## Gallus gallus Receptor expression-enhancing protein (REEP3) [F1NBY2]

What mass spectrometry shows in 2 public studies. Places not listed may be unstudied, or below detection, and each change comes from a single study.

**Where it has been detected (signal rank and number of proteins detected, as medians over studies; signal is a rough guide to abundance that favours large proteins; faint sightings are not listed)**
DT40 cells	no. 3300 of 6100 (1 study)

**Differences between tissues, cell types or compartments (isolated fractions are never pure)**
Gallus gallus embryo cells; migrasomes (collagen) vs cell body: 1.5x lower (n=3)
Gallus gallus embryo cells; migrasomes (trypsin) vs cell body: 1.8x lower (n=2)